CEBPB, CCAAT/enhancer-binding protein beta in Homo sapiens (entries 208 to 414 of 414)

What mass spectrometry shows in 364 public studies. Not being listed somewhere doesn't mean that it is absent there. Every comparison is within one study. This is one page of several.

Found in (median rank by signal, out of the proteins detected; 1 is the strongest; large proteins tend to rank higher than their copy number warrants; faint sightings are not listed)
* Caco-2 cells (Homo sapiens with Severe acute respiratory syndrome coronavirus 2); #5100 of 7400 (1 study)
* SNU-C5 cells; #5300 of 8000 (1 study)
* SW1463 cells; #5800 of 8600 (1 study)
* embryonic stem cells; #5900 of 8900 (1 study)
* T-REx-293 cells; #5900 of 8900 (1 study)
* NCI-H929 cells; #5800 of 8500 (1 study)
* HEK293 Flp-In cells; #5900 of 8400 (1 study)
* iPSC-derived cardiomyocytes; #7600 of 11000 (1 study)

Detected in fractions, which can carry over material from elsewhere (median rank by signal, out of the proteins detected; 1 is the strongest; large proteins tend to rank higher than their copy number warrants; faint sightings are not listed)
* U2OS cells, chromatin; #750 of 4400 (2 studies, 690 to 820)
* IMR-90 cells, soluble fraction; #1500 of 7100 (1 study)
* engineered vascular tissue, ECM-enriched extract (guanidine); #2000 of 7800 (1 study)

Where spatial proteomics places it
* nucleus; NCI-H1568 cells, NCI-H1975 cells, NCI-H727 cells, U2OS cells, HEK293 cells, SGBS adipocytes, SGBS preadipocytes
* chromatin; U2OS cells, A549 cells
* nucleus, including speckles; HCC827 cells, MCF7 cells, U251 cells

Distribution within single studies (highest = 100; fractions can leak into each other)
* urinary tract cancer cells 100, upper aerodigestive tract cancer cell lines 88, bone cancer cell lines 79, esophagus cancer cell lines 68, down to biliary tract cancer cell lines 29
* HCC1569 cells 100, HCC1187 cells 81, SK-BR-3 cells 60, BT-549 cells 51, down to LCC2 cells 27
* SUM149PT cells 100, BT-20 cells 65, HCC1143 cells 59, HCC38 cells 55, down to CAL-51 cells 31
* HCC1937 cells 100, MDA-MB-468 cells 71, HCC1599 cells 62, SUM185PE cells 56, down to MDA-MB-453 cells 31
* Kupffer cells 100, hepatocytes 23, hepatic stellate cells 20, liver sinusoidal endothelial cells 5
* HT-29 cells 100, RKO cells 22, induced pluripotent stem cells 21
* foreskin fibroblasts 100, embryoid bodies 76, embryonic stem cells 52
* PL-21 cells 100, OCI-AML3 cells 66, MV4-11 cells 55, ML-2 cells 51, down to SET-2 cells 8
* RPMI-7951 cells 100, A375 cells 59, G-361 cells 50, SK-MEL-3 cells 37, down to SH-4 cells 27
* CCRF-CEM cells 100, DND-41 cells 92, HPB-ALL cells 84, PEER cells 78, down to Kasumi-2 cells 19
* SU.86.86 cells 100, KYSE-270 cells 29, COR-L24 cells 16
* CAL-33 cells 100, Jurkat cells 18, HEK293T cells 12, SK-N-AS cells 8
* PLC/PRF/5 cells 100, SNU-182 cells 87, HuH-1 cells 68, HLE cells 66, down to Hep3B cells 3
* NCI-H2030 cells 100, BLM cells 72, A431 cells 64, MCF7 cells 63, down to Jurkat cells 31
* PLC/PRF/5 cells 100, SNU-182 cells 88, HuH-1 cells 68, PH5CH-LTm cells 67, down to Hep3B cells 3
* GIN8 cells 100, GIN31 cells 56, GIN28 cells 47, astrocytes 37
* NOMO-1 cells 100, K562 cells 33, MOLM-16 cells 26

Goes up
* 6 Gy irradiation (48 h) vs untreated, in PBRM1 knockout cells, in human 1BR3-hTERT immortalized fibroblasts: 3x (n=2)
* NS1 G184R vs NS1 G184 virus (F103/M106 background), in human A549 cells: quantified only in FM G184R (n=6)
* dexamethasone (1 µM, 48 h) vs untreated, in human A549 lung adenocarcinoma cells: 2.1x (n=4)
* tubercidin vs DMSO, SARS-CoV infected, in human A549-ACE2 cells: 1.6x (n=4)
* tubercidin vs DMSO, SARS-CoV-2 infected, in human A549-ACE2 cells: 2.2x (n=4)
* triciribine (6 h) vs DMSO (6 h), in human ALL-SIL T-cell acute lymphoblastic leukemia cells: 1.4x (n=4)
* SARS-CoV-2 infection vs mock, in primary human brain astrocytes cultured from healthy cortical tissue: 2.2x (n=3)
* HIV-1 and SARS-CoV-2 co-infection vs mock, in primary human brain astrocytes cultured from healthy cortical tissue: 2.2x (n=3)
* EBV infection (2 days) vs uninfected, in primary B cells isolated from human peripheral blood and cultured: 3x (n=3)
* interferon gamma vs untreated, in cultured human brain endothelial cells: 3.2x (n=3)
* DZNep vs vehicle, SARS-CoV infected, in primary normal human bronchial epithelial cells (NHBE) grown in culture: 1.7x (n=6)
* DZNep vs vehicle, SARS-CoV-2 infected, in primary normal human bronchial epithelial cells (NHBE) grown in culture: 2.1x (n=6)
* TNFa-mix vs untreated, in human Caco-2 cells: 1.9x (n=6)
* interferon gamma vs untreated, in cultured human cardiac endothelial cells: quantified only in Cardiac IFNγ (n=3)
* interferon gamma (600 ng/ml, 48 h) vs DMSO vehicle control, in colorectal cancer patient-derived organoid cells expanded in culture: 2.6x (n=3)
* Torin plus CK2 inhibitor vs Torin alone, in cultured human cells (FamC set): 1.4x (n=4)
* Torin plus ATR inhibitor vs Torin alone, in cultured human cells (FamC set): 2.2x (n=4)
* Torin plus ATR inhibitor vs Torin alone, in cultured human cells (FamB set): 2.2x (n=4)
* rosiglitazone vs solvent control, in adipocytes differentiated in culture from stromal vascular fraction cells of human subcutaneous adipose tissue: 2.4x (n=7)
* GC7 vs untreated, in human DU145 prostate cancer cells: 2.8x (n=3)
* embryoid body differentiation vs undifferentiated stem cells, in embryoid bodies differentiated from human HS980 embryonic stem cells vs human HS980 embryonic stem cells: 1.4x (n=3)
* late basophilic stage vs proerythroblast/early basophilic stage, in FACS-sorted erythroid cells from in vitro differentiation of human CD34+ hematopoietic stem and progenitor cells: 1.7x (n=4)
* polychromatophilic stage vs late basophilic stage, in FACS-sorted erythroid cells from in vitro differentiation of human CD34+ hematopoietic stem and progenitor cells: 1.8x (n=4)
* Sendai virus infection vs uninfected, in subcellular fractions of human fibroblast cells: 1.9x (n=3)
* Sendai virus (6 h) vs uninfected, in human fibroblast cells: 1.6x (n=2)
* Sendai virus (8 h) vs uninfected, in human fibroblast cells: 1.8x (n=2)
* auxin-induced UPF1 depletion (12 h) vs DMSO, in human HCT116 cells with auxin-inducible degron-tagged UPF1: 1.6x (n=3)
* auxin-induced UPF1 depletion (15 h) vs DMSO, in human HCT116 cells with auxin-inducible degron-tagged UPF1: 1.7x (n=5)
* auxin-induced UPF1 depletion (18 h) vs DMSO, in human HCT116 cells with auxin-inducible degron-tagged UPF1: 1.8x (n=5)
* auxin-induced UPF1 depletion (24 h) vs DMSO, in human HCT116 cells with auxin-inducible degron-tagged UPF1: 2x (n=4)
* hypoxia (1% O2, 1 week) vs normoxia (21% O2), in human HEK293 wild-type cells: 2.7x (n=3)
* doxycycline-induced AFG3L2 E408Q vs uninduced (DMSO), in human HEK cells with inducible His-tagged AFG3L2: 2.1x (n=5)
* doxycycline-induced SPG7 E409Q vs uninduced (DMSO), in human HEK cells with inducible His-tagged SPG7: 4.3x (n=5)
* cysteine-free medium vs complete medium (24 h), in human HEK293T cells: 2.1x (n=4)
* cysteine-free vs cysteine-containing medium, non-targeting siRNA, in human HEK293T cells: 4.1x (n=3)
* cysteine-free vs cysteine-containing medium, LRRC58 siRNA, in human HEK293T cells: 3.9x (n=3)
* acetaminophen plus interleukin-6 vs interleukin-6 alone, in human HepG2 hepatoma cells: 3.4x (n=3)
* diclofenac plus interleukin-6 vs interleukin-6 alone, in human HepG2 hepatoma cells: 4.9x (n=3)
* acetaminophen vs DMSO vehicle, in human HepG2 hepatoma cells: 3.3x (n=3)
* diclofenac vs DMSO vehicle, in human HepG2 hepatoma cells: 5x (n=3)
* MG132 (from 2 h after infection) vs no MG132, in vaccinia virus infection at 12 h, in human HFFF-TERT fibroblasts: 2.1x (n=3)
* heat-inactivated MVA (18 h) vs mock-infected, in human HFFF-TERT telomerase-immortalised foreskin fibroblasts: 3.6x (n=2)
* sodium butyrate plus IL-5 (5 days) vs undifferentiated, in human HL-60 clone 15 cells: 2.7x (n=4)
* Torin2 (24 h) vs DMSO, in human HMC3 microglial cells: 3x (n=3)
* miR-940 overexpression vs control pre-miR transfection, in human HT-1080 fibrosarcoma cells: 2.6x (n=4)
* serum starvation (0.01% FBS, 1 day) vs complete medium, in proliferative early-passage human IMR90 lung fibroblasts: 1.6x (n=3)
* hydrogen peroxide (2 h, lysed 24 h later) vs untreated, in proliferative early-passage human IMR90 lung fibroblasts: 2.1x (n=3)
* iPSC 201B7 vs parental dermal fibroblasts, in human induced pluripotent stem cells 201B7 vs human dermal fibroblasts HDF1388 in culture: 1.5x (n=3)
* 1000 nM PTN vs untreated, in human iPSC-derived microglia-like cells: 1.7x (n=4)
* day 4 of differentiation vs day 0 iPSCs, in human Ff-I01 iPSCs differentiated into hepatocyte-like cells in 2D culture: 2x (n=2)
* activation for 6 h vs unstimulated, in human Jurkat T cells: 1.9x (n=3)
* triciribine (6 h) vs DMSO (6 h), in human KASUMI-10 acute lymphoblastic leukemia cells: 1.4x (n=4)
* stimulation (anti-CD3/CD28, IL-12, IL-18, 18 h) vs IL-2 only, in IL-2 expanded human MAIT cells isolated from blood and cultured: 2.8x (n=4)
* FGF2 (24 h) vs control, in human MCF-7 breast cancer cells: quantified only in FGF2 24 h (n=3)
* IFNγ (250 U/ml, 48 h) vs untreated, in human MD55A3 melanoma cells: 3.8x (n=2)
* TR-57 (150 nM, 48 h) vs DMSO vehicle, in human MDA-MB-231 triple-negative breast cancer cells: 1.8x (n=11)
* doxycycline-induced CTTN knockdown vs uninduced, in Mel-167 circulating melanoma tumor cell line with doxycycline-inducible CTTN shRNA: 1.9x (n=3)
* JPH203 vs untreated, in human MIA PaCa-2 pancreatic cancer cells: 1.4x (n=3)
* M1 polarization (LPS + IFN-gamma) vs M2 polarization (IL-4 + IL-13), in in vitro polarized macrophages derived from blood monocytes of healthy donors: 91x (n=3)
* CAF-induced MDSC vs immature dendritic cells, in monocyte-derived myeloid cells from healthy human blood donors: quantified only in CAF-induced MDSC (n=3)
* EZH2 inhibitor vs DMSO, in human OCI-Ly8 diffuse large B cell lymphoma cells: 1.6x (n=4)
* 3 nM carfilzomib (16 h) vs DMSO, in human OPM2 multiple myeloma cells: 1.6x (n=3)
* triciribine (6 h) vs DMSO (6 h), in human P12-ICHIKAWA T-cell acute lymphoblastic leukemia cells: 1.9x (n=4)
* triciribine (24 h) vs DMSO (24 h), in human P12-ICHIKAWA T-cell acute lymphoblastic leukemia cells: 1.4x (n=4)
* sotorasib (3 days) vs DMSO, in human pancreatic ductal adenocarcinoma cells: 2.2x (n=3)
* sotorasib (5 days) vs DMSO, in human pancreatic ductal adenocarcinoma cells: 1.6x (n=3)
* 500 nM brequinar (7 days) vs DMSO, in human PaTu-8902 pancreatic cancer cells: 1.8x (n=3)
* 5 uM brequinar (7 days) vs DMSO, in human PaTu-8902 pancreatic cancer cells: 3.1x (n=3)
* 5 uM brequinar (24 h) vs DMSO, in human PaTu-8988T pancreatic cancer cells: 1.5x (n=3)
* compound T (48 h) vs DMSO, in human PC3 cells: 2.1x (n=3)
* β-boswellic acid (50 µM, 48 h) vs untreated, in human PC-3 prostate cancer cells: 1.7x (n=3)
* STAU1 knockdown vs control, in human RD embryonal rhabdomyosarcoma cells: 1.9x (n=3)
* CTCF degradation by IAA (24 h) vs untreated, in human SEM B-cell acute lymphoblastic leukemia cells carrying an auxin-inducible degron on CTCF: 1.3x (n=3)
* differentiation for 10 days vs undifferentiated, wild type, in human SH-SY5Y neuroblastoma cells: quantified only in WT differentiated 10 (n=3)
* 10-fold excess cysteine vs complete medium (24 h), in human SKBR3 cells: 2.6x (n=3)
* CDS2 knockout vs control sgRNA, in human SK-MEL-2 melanoma cells: 2.3x (n=4)
* 500 nM decitabine vs untreated, in human SKOV3-IP1 ovarian cancer cells: quantified only in decitabine (n=3)
* chloroquine vs untreated, in small extracellular vesicles from human triple-negative breast cancer cells: 1.3x (n=3)
* DON plus prostratin vs untreated, in human U1 promonocytic cells latently infected with HIV-1: 1.3x (n=3)

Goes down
* 22Rv1 prostate cancer cells vs benign RWPE-1 cells, both in MEM, in human 22Rv1 prostate cancer cells vs human RWPE-1 benign prostate epithelial cells: 7.2x (n=3)
* CR-1-31-B (10 nM, 36 h) vs DMSO, in BRAF-inhibitor-resistant human A375R melanoma cells selected with PLX4032: 1.8x (n=4)
* RTCB knockout vs non-targeting control, both pre-treated with interferon alpha, in human A549 lung adenocarcinoma cells pre-treated with interferon alpha: 2.6x (n=4)
* bleomycin (60 ug/mL, 72 h) vs DMSO control, in human A549 lung adenocarcinoma cells: 1.5x (n=5)
* cisplatin vs dimethylformamide vehicle, in human A549 lung carcinoma cells: 1.6x (n=5)
* doxycycline-induced EWSR1-FLI1 knockdown vs untreated, in human A673 Ewing sarcoma cells with doxycycline-inducible EWSR1-FLI1 shRNA: 1.8x (n=3)
* osteogenic induction for 14 days vs growth medium (day 0), control shRNA cells, in human ASC/TERT1 adipose-derived mesenchymal stem cells carrying a control shRNA vector: 2x (n=3)
* BT-549 triple-negative breast cancer cells vs non-tumorigenic MCF-10A cells, in human BT-549 breast cancer cells vs human MCF-10A breast epithelial cells: 1.9x (n=9)
* SARS-CoV-2 infection (24 h) vs mock, in human Calu-3 cells: 1.5x (n=3)
* STBD1 siRNA knockdown vs control siRNA, in human clear cell renal cell carcinoma (ccRCC) cell line cells: 2x (n=3)
* doxycycline-induced EWSR1-FLI1 knockdown vs untreated, in human CHLA-10 Ewing sarcoma cells with doxycycline-inducible EWSR1-FLI1 shRNA: 5.5x (n=3)
* doxycycline-induced EWSR1-ERG knockdown vs untreated, in human CHLA-25 Ewing sarcoma cells with doxycycline-inducible EWSR1-ERG shRNA: 2.1x (n=3)
* embryoid bodies vs iPSCs, in embryoid bodies differentiated from human hi12 iPSCs vs human hi12 induced pluripotent stem cells: 1.8x (n=3)
* doxycycline-induced EWSR1-FLI1 knockdown vs untreated, in human EW-1 Ewing sarcoma cells with doxycycline-inducible EWSR1-FLI1 shRNA: 2.6x (n=3)
* doxycycline-induced EWSR1-FLI1 knockdown vs untreated, in human EW-7 Ewing sarcoma cells with doxycycline-inducible EWSR1-FLI1 shRNA: 3.9x (n=3)
* MFN2-FLAG re-expression vs MFN2 knockout, in human HEK293 cells: 1.6x (n=5)
* MVA infection (8 h) vs mock-infected, in human HFFF-TERT telomerase-immortalised foreskin fibroblasts: 1.8x (n=2)
* MVA infection (12 h) vs mock-infected, in human HFFF-TERT telomerase-immortalised foreskin fibroblasts: 2x (n=2)
* PSTK knockout vs wild type, in human HT-1080 cells: 2x (n=5)
* PSTK knockout vs wild type, both treated with BSO, in human HT-1080 cells: 1.8x (n=5)
* MERS-CoV infection (24 h) vs mock, in human Huh7 hepatoma cells: 1.3x (n=3)
* DMAG-17 (3 days) vs untreated, in proliferative early-passage human IMR90 lung fibroblasts: 2.4x (n=3)
* Ngn2-induced neurons (18 days) vs hiPSCs, in human hiPSC-derived Ngn2-induced neurons vs human hiPSCs: 7.1x (n=2)
* day 3 of neuronal differentiation vs undifferentiated iPSCs, in human KOLF2.1J iPSCs differentiated into neurons in culture: 1.5x (n=5)
* day 7 of neuronal differentiation vs undifferentiated iPSCs, in human KOLF2.1J iPSCs differentiated into neurons in culture: 3.5x (n=5)
* day 10 of neuronal differentiation vs undifferentiated iPSCs, in human KOLF2.1J iPSCs differentiated into neurons in culture: 2.8x (n=5)
* day 14 of neuronal differentiation vs undifferentiated iPSCs, in human KOLF2.1J iPSCs differentiated into neurons in culture: 2.2x (n=5)
* day 28 of neuronal differentiation vs undifferentiated iPSCs, in human KOLF2.1J iPSCs differentiated into neurons in culture: quantified only in day 0 (n=5)
* day 9 of differentiation vs day 0 iPSCs, in human Ff-I01 iPSCs differentiated into hepatocyte-like cells in 2D culture: 1.6x (n=3)
* day 11 of differentiation vs day 0 iPSCs, in human Ff-I01 iPSCs differentiated into hepatocyte-like cells in 2D culture: 1.7x (n=3)
* day 13 of differentiation vs day 0 iPSCs, in human Ff-I01 iPSCs differentiated into hepatocyte-like cells in 2D culture: 1.6x (n=3)
* activation for 18 h vs unstimulated, in human Jurkat T cells: 1.7x (n=3)
* pitavastatin (24 h) vs DMSO, in LacZ-expressing cells, in chronically BRAF-inhibitor adapted human K029A melanoma cells: 1.5x (n=3)
* MALAT1 knockdown vs negative control, in human LM3 hepatocellular carcinoma cells: 1.6x (n=3)
* LNCaP prostate cancer cells vs benign RWPE-1 cells, both in MEM, in human LNCaP prostate cancer cells vs human RWPE-1 benign prostate epithelial cells: 3.3x (n=3)
* 10 nM R1881 vs ethanol vehicle, in human LNCaP cells grown in charcoal-stripped serum medium: 1.8x (n=3)
* compound T (48 h) vs DMSO, in human LNCaP cells: 1.6x (n=3)
* STARD7 shRNA knockdown vs control shRNA, in human MCF7 breast cancer cells: 1.9x (n=3)
* tamoxifen-resistant (TAMR) vs parental, both serum-starved and unstimulated, in human MCF7 breast cancer cells: quantified only in parental 0 min (n=3)
* long-term estrogen-deprived (LTED) cells in their own estrogen-free medium vs parental cells in normal medium, in human MCF7 breast cancer cells: 2.1x (n=3)
* tamoxifen-resistant (TAMR) cells with 4-hydroxytamoxifen vs parental cells in normal medium, in human MCF7 breast cancer cells: 2.6x (n=3)
* palbociclib (7 days) vs DMSO, in serum-containing medium, in human MDA-MB-231 breast cancer cells: 1.7x (n=2)
* palbociclib (7 days) vs DMSO, serum-free medium for the last 24 h, in human MDA-MB-231 breast cancer cells: 1.6x (n=3)
* MDA-MB-231 triple-negative breast cancer cells vs non-tumorigenic MCF-10A cells, in human MDA-MB-231 breast cancer cells vs human MCF-10A breast epithelial cells: 6.6x (n=9)
* M2a (M-CSF, then IL-4 and IL-13) vs M1 (GM-CSF, then LPS and IFN-γ), in primary human monocyte-derived macrophages differentiated in vitro from blood CD14+ monocytes: quantified only in M1 (n=4)
* extracellular ORF8 (48 h) vs mock, in human monocyte-derived M1 macrophages (M-CSF differentiated, then LPS and IFN-γ for 2 days): 1.6x (n=3)
* ONECUT2 induction with doxycycline vs uninduced, in human NCI-H510 small cell lung cancer cells with doxycycline-inducible ONECUT2: 1.6x (n=4)
* MEK inhibitor (72 h) vs DMSO, in human high-grade serous ovarian cancer cells: 2.3x (n=3)
* wheldone (1 µM, 24 h) vs DMSO, in human OVCAR3 ovarian cancer cells: 1.5x (n=3)
* PRLX-93936 (500 nM, 6 h) vs DMSO, in human PANC-1 pancreatic cancer cells: 2x (n=2)
* PRLX-93936 (500 nM, 10 h) vs DMSO, in human PANC-1 pancreatic cancer cells: 3.5x (n=3)
* interleukin-6 plus diclofenac vs interleukin-6 alone (6 h), in primary human hepatocytes in culture: 2.2x (n=3)
* 10 µM TBBPA vs DMSO (8 days), in in vitro differentiated human SGBS adipocytes: 3.2x (n=4)
* 10 µM TCBPA vs DMSO (8 days), in in vitro differentiated human SGBS adipocytes: 2x (n=4)
* PIK3R2 siRNA vs nonspecific siRNA, in human SKOV3 ovarian cancer cells: 2.4x (n=3)
* MZ1-resistant vs parental, in human SUM159 breast cancer cells: 2.3x (n=4)
* hypoxia vs normoxia, both at pH 6.4, in human SW1222 colorectal cancer cells: 2x (n=3)
* acidic pH 6.4 vs pH 7.4, both in hypoxia, in human SW1222 colorectal cancer cells: 2.1x (n=3)
* MVA infection (12 h) vs mock-infected (12 h), in PMA-differentiated human THP-1 macrophages: 3.2x (n=2)
* MVA infection with cytosine arabinoside (12 h) vs mock-infected (12 h), in PMA-differentiated human THP-1 macrophages: 3.2x (n=2)
* 2% DMSO vs N2B27 medium without DMSO, in human naive pluripotent stem cells differentiated in 2D culture toward trophectoderm: 1.8x
* temozolomide for 10 days vs untreated, in human U251 glioblastoma cells under continuous temozolomide treatment: 1.6x (n=5)

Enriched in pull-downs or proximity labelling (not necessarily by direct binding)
* anti-SND1 pull-down vs IgG, uninfected cells, in co-immunoprecipitations from human A549-ACE2 cells: 2.7x (n=2)
* anti-SND1 pull-down vs IgG, SARS-CoV-2 infected cells, in co-immunoprecipitations from human A549-ACE2 cells: 3.1x (n=2)
* GFP-NLS-TAF2 pull-down vs control pull-down, in anti-GFP pull-downs from chromatin extracts of human cultured cells: quantified only in GFP-NLS-TAF2 (n=3)
* RING1B pull-down vs IgG control, cycling cells, in anti-RING1B pull-downs from human fibroblasts vs anti-IgG pull-downs from human fibroblasts: quantified only in Cycling RING1B (n=3)
* RING1B pull-down vs IgG control, quiescent cells, in anti-RING1B pull-downs from human fibroblasts vs anti-IgG pull-downs from human fibroblasts: quantified only in Quiescent RING1B (n=3)
* APEX2-ULK1 vs APEX2 alone, both with non-targeting siRNA, in APEX2 proximity-labelling streptavidin pull-downs from human HEK293 Flp-In T-REx cells: 3.6x (n=3)
* proN6pA probe (100 µM) vs DMSO, in probe-labelled protein enrichments from human HEK293T cells: 2.1x (n=4)
* FOXA1-BioID vs GFP-BioID, in streptavidin pull-downs of BioID fusions from human LNCaP cells: 3.1x (n=3)
* His6-Max pull-down vs His6-GFP control pull-down, in His6-tagged bait pull-downs on m-IMAC columns from human MCF-7 cell lysate: 3.8x (n=3, technical repeats)
* IRF9-TurboID vs TurboID-GFP, both with IFN-α2 for 120 min, in streptavidin pull-downs of biotinylated proteins from human MRC-5/hTERT lung fibroblasts expressing TurboID fusions: 6.8x (n=3)
* C/EBPα p42-BirA vs BirA alone, in neutravidin pull-downs of biotinylated proteins from human NB4 cells expressing BirA ligase: 4.6x (n=8)
* 673A-MA probe pull-down vs DMSO no-probe control, in streptavidin pull-downs from human cells with doxycycline-induced NRAS Q61R expression after 14 days of senescence induction: quantified only in 673A-MA probe (n=4)
* JUN IP in DMSO-treated cells vs JUN IP in JUN-knockout cells, in anti-JUN immunoprecipitates from nuclear extracts of human SAOS-2 cells: quantified only in DMSO IP (n=4)
* UVC-irradiated EdU-labelled vs non-irradiated EdU-labelled, in anti-EdU/streptavidin pull-downs of repaired chromatin from hTert-immortalised human skin fibroblasts: 5.8x (n=3)
* UVC-irradiated EdU-labelled vs UVC-irradiated unlabelled, in anti-EdU/streptavidin pull-downs of repaired chromatin from hTert-immortalised human skin fibroblasts: quantified only in UV + EdU (n=3)
* myc-BirA*-TLE1 proximity labelling vs myc-BirA* alone, in streptavidin pull-downs from human U2OS cells expressing myc-BirA* constructs: quantified only in TLE1 bait (n=2)
* myc-BirA*-TLE3 proximity labelling vs myc-BirA* alone, in streptavidin pull-downs from human U2OS cells expressing myc-BirA* constructs: 2.8x (n=2)
* H3K9me3-targeted ProtA-Turbo vs IgG-targeted control, in streptavidin pull-downs after antibody-targeted ProtA-Turbo biotinylation in human U937 cells: 5.2x (n=3)

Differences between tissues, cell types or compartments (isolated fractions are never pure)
* late vs early endosomes, infected without amphotericin B, in Homo sapiens A549 cells: 2.3x higher (n=3)
* nucleus vs cytosol, resting cells, in Homo sapiens CD4+ T cells: 5.9x higher (n=3)
* cultured fibroblasts vs cultured keratinocytes, in Homo sapiens: 3.3x lower (n=5)
* foreskin fibroblasts vs HS980 embryonic stem cells, in Homo sapiens: 1.9x higher (n=3)
* nuclear vs cytoplasmic fraction, mock-infected, in Homo sapiens foreskin fibroblasts: 3.2x higher (n=3)
* immortalized HCMEC/D3 cells vs primary HBMVEC, in Homo sapiens: 37x higher (n=3)
* nuclear fraction vs cytoplasmic fraction, in Homo sapiens HEK293F cells: quantified only in nucleus input (n=4)
* HT-29 cells vs iPSCs, in Homo sapiens: 4.9x higher (n=3)
* liver sinusoidal endothelial cells vs hepatocytes, in Homo sapiens: 3.2x lower (n=3)
* SCC-25 cells vs HSC-6 cells, in Homo sapiens: 1.6x lower (n=3)

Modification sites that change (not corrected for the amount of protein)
* S231 phosphorylation (P17676): CT45 siRNA vs control siRNA, untreated, in human 59M ovarian cancer cells: 2.7x lower (n=4)
* S231 phosphorylation (P17676): cisplatin for 24 h vs untreated, V5 control cells, in human OVCAR5 ovarian cancer cells: 8.8x higher (n=4)
* S231 phosphorylation (P17676): cisplatin for 24 h vs untreated, V5-CT45 cells, in human OVCAR5 ovarian cancer cells: quantified only in CT45 cisplatin 24h (n=4)
* S231 phosphorylation (P17676): LB-100 (4 µM, 12 h) vs untreated, in human SW-480 colorectal adenocarcinoma cells: 2.9x higher (n=4)
* S231 and/or S237 phosphorylation (P17676): 2 µM rosiglitazone vs solvent control, in differentiated human SGBS adipocytes at day 12: 2.9x higher (n=4)
* T235 phosphorylation (P17676): cisplatin for 24 h vs untreated, V5 control cells, in human OVCAR5 ovarian cancer cells: 3.4x higher (n=4)
* T235 phosphorylation (P17676): cisplatin for 24 h vs untreated, V5-CT45 cells, in human OVCAR5 ovarian cancer cells: quantified only in CT45 cisplatin 24h (n=4)